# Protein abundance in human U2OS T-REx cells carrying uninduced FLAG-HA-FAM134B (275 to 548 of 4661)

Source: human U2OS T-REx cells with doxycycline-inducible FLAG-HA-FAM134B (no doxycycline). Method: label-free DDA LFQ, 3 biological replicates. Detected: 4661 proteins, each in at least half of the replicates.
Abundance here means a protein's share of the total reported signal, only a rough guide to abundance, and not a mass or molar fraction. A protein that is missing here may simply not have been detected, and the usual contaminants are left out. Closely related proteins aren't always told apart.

gene,name,share (%)
PSMA5,Proteasome subunit alpha type-5,0.064
CALM2,Calmodulin,0.064
MCM4,DNA replication licensing factor MCM4,0.064
PSMA6,Proteasome subunit alpha type-6,0.064
GLS,"Glutaminase kidney isoform, mitochondrial",0.064
SSB,Lupus La protein,0.064
AHSA1,Activator of 90 kDa heat shock protein ATPase homolog 1,0.063
ACTR1A,Alpha-centractin,0.063
HNRNPD,Heterogeneous nuclear ribonucleoprotein D0,0.063
RPS14,Small ribosomal subunit protein uS11,0.063
UBE2V1,Ubiquitin-conjugating enzyme E2 variant 1,0.063
PEA15,Astrocytic phosphoprotein PEA-15,0.063
PRDX2,Peroxiredoxin-2,0.062
BZW1,eIF5-mimic protein 2,0.062
ANP32B,Acidic leucine-rich nuclear phosphoprotein 32 family member B,0.061
PCBP2,Poly(rC)-binding protein 2,0.061
TUBB3,Tubulin beta-3 chain,0.061
DDX1,ATP-dependent RNA helicase DDX1,0.061
XPO1,Exportin-1,0.061
RPL17,Large ribosomal subunit protein uL22,0.061
APEX1,DNA repair nuclease/redox regulator APEX1,0.061
GFPT1,Glutamine--fructose-6-phosphate aminotransferase [isomerizing] 1,0.061
PSMC1,26S proteasome regulatory subunit 4,0.061
LMNA,Prelamin-A/C,0.06
RPL13A,Large ribosomal subunit protein uL13,0.06
PSMC5,26S proteasome regulatory subunit 8,0.06
NONO,Non-POU domain-containing octamer-binding protein,0.06
MAPRE1,Microtubule-associated protein RP/EB family member 1,0.06
MCM7,DNA replication licensing factor MCM7,0.06
KIF5B,Kinesin-1 heavy chain,0.059
SLC25A3,Solute carrier family 25 member 3,0.059
SMC4,Structural maintenance of chromosomes protein 4,0.059
RPL19,Large ribosomal subunit protein eL19,0.059
RPS13,Small ribosomal subunit protein uS15,0.059
PSMB5,Proteasome subunit beta type-5,0.059
TXN,Thioredoxin,0.059
CAPNS1,Calpain small subunit 1,0.058
LARS1,"Leucine--tRNA ligase, cytoplasmic",0.058
RPL18A,Large ribosomal subunit protein eL20,0.058
OLA1,Obg-like ATPase 1,0.058
PSME1,Proteasome activator complex subunit 1,0.058
TNPO1,Transportin-1,0.058
DDX5,Probable ATP-dependent RNA helicase DDX5,0.058
PSMD12,26S proteasome non-ATPase regulatory subunit 12,0.058
SEPTIN7,Septin-7,0.058
RAB11B,Ras-related protein Rab-11B,0.057
TPM2,Tropomyosin beta chain,0.057
PSMD13,26S proteasome non-ATPase regulatory subunit 13,0.057
EIF3M,Eukaryotic translation initiation factor 3 subunit M,0.057
ERP29,Endoplasmic reticulum resident protein 29,0.057
MCM3,DNA replication licensing factor MCM3,0.057
RRM1,Ribonucleoside-diphosphate reductase large subunit,0.057
RPL15,Large ribosomal subunit protein eL15,0.056
PSMA2,Proteasome subunit alpha type-2,0.056
HMGB2,High mobility group protein B2,0.056
MCM6,DNA replication licensing factor MCM6,0.056
LTA4H,Leukotriene A-4 hydrolase,0.056
PSMD3,26S proteasome non-ATPase regulatory subunit 3,0.056
UAP1,UDP-N-acetylhexosamine pyrophosphorylase,0.056
NCAPD2,Condensin complex subunit 1,0.055
ALDH18A1,Delta-1-pyrroline-5-carboxylate synthase,0.055
PSMA4,Proteasome subunit alpha type-4,0.054
HSPA6,Heat shock 70 kDa protein 6,0.054
RTCB,RNA-splicing ligase RtcB homolog,0.054
EIF4H,Eukaryotic translation initiation factor 4H,0.054
RPS19,Small ribosomal subunit protein eS19,0.054
COPG1,Coatomer subunit gamma-1,0.054
MCM2,DNA replication licensing factor MCM2,0.054
HUWE1,E3 ubiquitin-protein ligase HUWE1,0.054
PDXK,Pyridoxal kinase,0.053
PGRMC1,Membrane-associated progesterone receptor component 1,0.053
CTNNA1,Catenin alpha-1,0.053
NARS1,"Asparagine--tRNA ligase, cytoplasmic",0.053
PSMB1,Proteasome subunit beta type-1,0.053
RPL32,Large ribosomal subunit protein eL32,0.053
HINT1,Adenosine 5'-monophosphoramidase HINT1,0.053
ABCE1,ATP-binding cassette sub-family E member 1,0.053
RPL13,Large ribosomal subunit protein eL13,0.052
RPL26,Large ribosomal subunit protein uL24,0.052
DCTN1,Dynactin subunit 1,0.052
AKR1B1,Aldo-keto reductase family 1 member B1,0.052
RUVBL2,RuvB-like 2,0.052
PPP1CA,Serine/threonine-protein phosphatase PP1-alpha catalytic subunit,0.052
RPS20,Small ribosomal subunit protein uS10,0.052
UGP2,UTP--glucose-1-phosphate uridylyltransferase,0.052
RNH1,Ribonuclease inhibitor,0.052
TALDO1,Transaldolase,0.052
GSPT1,Eukaryotic peptide chain release factor GTP-binding subunit ERF3A,0.052
EIF3F,Eukaryotic translation initiation factor 3 subunit F,0.052
YWHAH,14-3-3 protein eta,0.051
KTN1,Kinectin,0.051
CAPZA1,F-actin-capping protein subunit alpha-1,0.051
SFPQ,"Splicing factor, proline- and glutamine-rich",0.051
PRDX3,"Thioredoxin-dependent peroxide reductase, mitochondrial",0.051
ESD,S-formylglutathione hydrolase,0.051
FDXR,"NADPH:adrenodoxin oxidoreductase, mitochondrial",0.051
PSMA3,Proteasome subunit alpha type-3,0.051
COTL1,Coactosin-like protein,0.05
CAPZB,F-actin-capping protein subunit beta,0.05
SMC2,Structural maintenance of chromosomes protein 2,0.05
PRMT1,Protein arginine N-methyltransferase 1,0.05
MARS1,"Methionine--tRNA ligase, cytoplasmic",0.05
RPLP2,Large ribosomal subunit protein P2,0.05
CDK1,Cyclin-dependent kinase 1,0.049
MSH6,DNA mismatch repair protein Msh6,0.049
FEN1,Flap endonuclease 1,0.049
EIF4G2,Eukaryotic translation initiation factor 4 gamma 2,0.049
RPS17,Small ribosomal subunit protein eS17,0.049
ACO2,"Aconitate hydratase, mitochondrial",0.049
LRRC59,Leucine-rich repeat-containing protein 59,0.049
PUF60,Poly(U)-binding-splicing factor PUF60,0.049
RPL23A,Large ribosomal subunit protein uL23,0.049
BCAP31,B-cell receptor-associated protein 31,0.049
MCM5,DNA replication licensing factor MCM5,0.048
PITPNB,Phosphatidylinositol transfer protein beta isoform,0.048
ANLN,Anillin,0.048
NUTF2,Nuclear transport factor 2,0.048
FERMT2,Fermitin family homolog 2,0.048
ADSL,Adenylosuccinate lyase,0.047
COPB2,Coatomer subunit beta',0.047
RPL27A,Large ribosomal subunit protein uL15,0.047
EIF4A3,Eukaryotic initiation factor 4A-III,0.047
SF3B3,Splicing factor 3B subunit 3,0.047
EIF3D,Eukaryotic translation initiation factor 3 subunit D,0.047
ALDH7A1,Alpha-aminoadipic semialdehyde dehydrogenase,0.047
CAND1,Cullin-associated NEDD8-dissociated protein 1,0.046
ATP5PO,"ATP synthase peripheral stalk subunit OSCP, mitochondrial",0.046
HYOU1,Hypoxia up-regulated protein 1,0.046
EIF3I,Eukaryotic translation initiation factor 3 subunit I,0.046
LAP3,Cytosol aminopeptidase,0.046
EIF3C/EIF3CL,Eukaryotic translation initiation factor 3 subunit C,0.046
RPL27,Large ribosomal subunit protein eL27,0.046
PBK,Lymphokine-activated killer T-cell-originated protein kinase,0.045
EIF4B,Eukaryotic translation initiation factor 4B,0.045
AK2,"Adenylate kinase 2, mitochondrial",0.045
OAT,"Ornithine aminotransferase, mitochondrial",0.045
CNN2,Calponin-2,0.045
PSMD7,26S proteasome non-ATPase regulatory subunit 7,0.045
ACTN4,Alpha-actinin-4,0.045
SF3B1,Splicing factor 3B subunit 1,0.045
ESYT1,Extended synaptotagmin-1,0.045
SND1,Staphylococcal nuclease domain-containing protein 1,0.045
HSD17B10,3-hydroxyacyl-CoA dehydrogenase type-2,0.045
HSP90AB2P,Putative heat shock protein HSP 90-beta 2,0.045
CSDE1,Cold shock domain-containing protein E1,0.045
HNRNPA1/HNRNPA1L2,Heterogeneous nuclear ribonucleoprotein A1,0.044
RPL35A,Large ribosomal subunit protein eL33,0.044
DPYSL3,Dihydropyrimidinase-related protein 3,0.044
RPL21,Large ribosomal subunit protein eL21,0.044
CKAP5,Cytoskeleton-associated protein 5,0.044
SEPTIN2,Septin-2,0.044
CSRP1,Cysteine and glycine-rich protein 1,0.043
UBA6,Ubiquitin-like modifier-activating enzyme 6,0.043
CAPN2,Calpain-2 catalytic subunit,0.043
DYNLL1,"Dynein light chain 1, cytoplasmic",0.043
DCTN2,Dynactin subunit 2,0.043
PSMB3,Proteasome subunit beta type-3,0.043
TRAP1,"Heat shock protein 75 kDa, mitochondrial",0.043
IPO4,Importin-4,0.043
PNP,Purine nucleoside phosphorylase,0.043
NSFL1C,NSFL1 cofactor p47,0.043
USP14,Ubiquitin carboxyl-terminal hydrolase 14,0.043
RPS25,Small ribosomal subunit protein eS25,0.043
RPL28,Large ribosomal subunit protein eL28,0.043
MYL12B,Myosin regulatory light chain 12B,0.042
PARP1,Poly [ADP-ribose] polymerase 1,0.042
MAT2A,S-adenosylmethionine synthase isoform type-2,0.042
PPM1G,Protein phosphatase 1G,0.042
KHSRP,Far upstream element-binding protein 2,0.042
EPB41L2,Band 4.1-like protein 2,0.042
EPB41L3,Band 4.1-like protein 3,0.042
DLD,"Dihydrolipoyl dehydrogenase, mitochondrial",0.042
PSMB2,Proteasome subunit beta type-2,0.042
PSMB4,Proteasome subunit beta type-4,0.042
RPL14,Large ribosomal subunit protein eL14,0.041
PLS3,Plastin-3,0.041
DDX19A,ATP-dependent RNA helicase DDX19A,0.041
PFKP,"ATP-dependent 6-phosphofructokinase, platelet type",0.041
TK1,"Thymidine kinase, cytosolic",0.041
SPTAN1,"Spectrin alpha chain, non-erythrocytic 1",0.04
MAGED2,Melanoma-associated antigen D2,0.04
RAC1/RAC3,Ras-related C3 botulinum toxin substrate 1,0.04
ANXA7,Annexin A7,0.04
SEPTIN11,Septin-11,0.04
H1-4/H1-3,Histone H1.4,0.04
TPR,Nucleoprotein TPR,0.04
ARCN1,Coatomer subunit delta,0.04
STAT1,Signal transducer and activator of transcription 1-alpha/beta,0.039
NSF,Vesicle-fusing ATPase,0.039
ATP5PB,"ATP synthase peripheral stalk subunit b, mitochondrial",0.039
PYCR1,"Pyrroline-5-carboxylate reductase 1, mitochondrial",0.039
SF1,Splicing factor 1,0.039
RPL30,Large ribosomal subunit protein eL30,0.039
CALD1,Caldesmon,0.039
AIMP1,Aminoacyl tRNA synthase complex-interacting multifunctional protein 1,0.039
RPS10,Small ribosomal subunit protein eS10,0.038
EIF3L,Eukaryotic translation initiation factor 3 subunit L,0.038
RPL9,Large ribosomal subunit protein uL6,0.038
RRM2,Ribonucleoside-diphosphate reductase subunit M2,0.038
SUMO2,Small ubiquitin-related modifier 2,0.038
DBI,Acyl-CoA-binding protein,0.038
KIF11,Kinesin-like protein KIF11,0.038
EIF3E,Eukaryotic translation initiation factor 3 subunit E,0.038
BTF3,Transcription factor BTF3,0.038
GLUD1/GLUD2,"Glutamate dehydrogenase 1, mitochondrial",0.038
CCAR2,Cell cycle and apoptosis regulator protein 2,0.038
ARF1,ADP-ribosylation factor 1,0.038
RPL23,Large ribosomal subunit protein uL14,0.037
MAPK1,Mitogen-activated protein kinase 1,0.037
UBE2N,Ubiquitin-conjugating enzyme E2 N,0.037
CPNE3,Copine-3,0.037
NNMT,Nicotinamide N-methyltransferase,0.037
GLRX3,Glutaredoxin-3,0.037
CLUH,Clustered mitochondria protein homolog,0.037
ACTR3,Actin-related protein 3,0.037
ACO1,Cytoplasmic aconitate hydratase,0.037
IDH1,Isocitrate dehydrogenase [NADP] cytoplasmic,0.037
ACAT2,"Acetyl-CoA acetyltransferase, cytosolic",0.037
RPL24,Large ribosomal subunit protein eL24,0.037
PTMA,Prothymosin alpha,0.037
TXNDC5,Thioredoxin domain-containing protein 5,0.037
EIF5B,Eukaryotic translation initiation factor 5B,0.037
DHX9,ATP-dependent RNA helicase A,0.037
DNAJC7,DnaJ homolog subfamily C member 7,0.036
PFDN2,Prefoldin subunit 2,0.036
TBCA,Tubulin-specific chaperone A,0.036
VPS35,Vacuolar protein sorting-associated protein 35,0.036
ACAT1,"Acetyl-CoA acetyltransferase, mitochondrial",0.036
DHX15,ATP-dependent RNA helicase DHX15,0.036
ALDH1B1,"Aldehyde dehydrogenase X, mitochondrial",0.036
GLO1,Lactoylglutathione lyase,0.036
EIF1,Eukaryotic translation initiation factor 1,0.036
AKR1A1,Aldo-keto reductase family 1 member A1,0.036
RPS15A,Small ribosomal subunit protein uS8,0.036
PALLD,Palladin,0.036
ELOC,Elongin-C,0.036
DDX6,Probable ATP-dependent RNA helicase DDX6,0.035
HAT1,Histone acetyltransferase type B catalytic subunit,0.035
APEH,Acylamino-acid-releasing enzyme,0.035
MTHFD1L,"Monofunctional C1-tetrahydrofolate synthase, mitochondrial",0.035
MYH10,Myosin-10,0.035
RPLP1,Large ribosomal subunit protein P1,0.035
ACOT2/ACOT1,"Acyl-coenzyme A thioesterase 2, mitochondrial",0.035
SRP72,Signal recognition particle subunit SRP72,0.035
ACADVL,"Very long-chain specific acyl-CoA dehydrogenase, mitochondrial",0.035
CDC37,Hsp90 co-chaperone Cdc37,0.035
RUVBL1,RuvB-like 1,0.035
RPN2,Dolichyl-diphosphooligosaccharide--protein glycosyltransferase subunit 2,0.035
PRMT5,Protein arginine N-methyltransferase 5,0.034
EIF2S3/EIF2S3B,Eukaryotic translation initiation factor 2 subunit 3,0.034
NAMPT,Nicotinamide phosphoribosyltransferase,0.034
CYB5R3,NADH-cytochrome b5 reductase 3,0.034
SEC24C,Protein transport protein Sec24C,0.034
TUBA3E,Tubulin alpha-3E chain,0.034
GFUS,GDP-L-fucose synthase,0.034
PCMT1,Protein-L-isoaspartate(D-aspartate) O-methyltransferase,0.034
RCN1,Reticulocalbin-1,0.034
SDHA,"Succinate dehydrogenase [ubiquinone] flavoprotein subunit, mitochondrial",0.034
EHD1,EH domain-containing protein 1,0.034
SAR1A,Small COPII coat GTPase SAR1A,0.034
BUB3,Mitotic checkpoint protein BUB3,0.034
AIMP2,Aminoacyl tRNA synthase complex-interacting multifunctional protein 2,0.034
YBX1,Y-box-binding protein 1,0.034
SEC31A,Protein transport protein Sec31A,0.034
PFKM,"ATP-dependent 6-phosphofructokinase, muscle type",0.034
TAGLN,Transgelin,0.034
PPP2CA,Serine/threonine-protein phosphatase 2A catalytic subunit alpha isoform,0.034
ASNS,Asparagine synthetase [glutamine-hydrolyzing],0.034
NSUN2,RNA cytosine C(5)-methyltransferase NSUN2,0.033
SF3A1,Splicing factor 3A subunit 1,0.033
SYNCRIP,Heterogeneous nuclear ribonucleoprotein Q,0.033
AP2B1,AP-2 complex subunit beta,0.033
PPME1,Protein phosphatase methylesterase 1,0.033
MAGOHB,Protein mago nashi homolog 2,0.033